# Oryza sativa Os07g0622200, Phospho-2-dehydro-3-deoxyheptonate aldolase

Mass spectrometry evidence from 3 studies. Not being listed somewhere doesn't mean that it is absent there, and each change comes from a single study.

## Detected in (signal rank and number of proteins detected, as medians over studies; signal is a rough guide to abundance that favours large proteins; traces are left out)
• leaf; no. 1800 of 7800 (3 studies, 1300 to 6400)
• seed; no. 2100 of 6000 (1 study)

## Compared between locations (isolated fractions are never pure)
• Oryza sativa | seed vs leaf | 1.9x lower (n=3)